**Homoprotocatechuate 2,3-dioxygenase (hpcB), Pseudomonas aeruginosa**

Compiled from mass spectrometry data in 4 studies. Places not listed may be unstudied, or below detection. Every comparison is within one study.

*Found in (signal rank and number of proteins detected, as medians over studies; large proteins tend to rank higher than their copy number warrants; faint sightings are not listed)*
* pellicle biofilm: no. 1200 of 1800 (1 study)
* cultured cells: no. 1900 of 4000 (2 studies, 1500 to 2300)

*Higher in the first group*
* nutrient-replete growth vs 48 h nitrogen starvation, in Pseudomonas aeruginosa UCBPP-PA14 cells in MOPS minimal medium: 5.1x (n=4)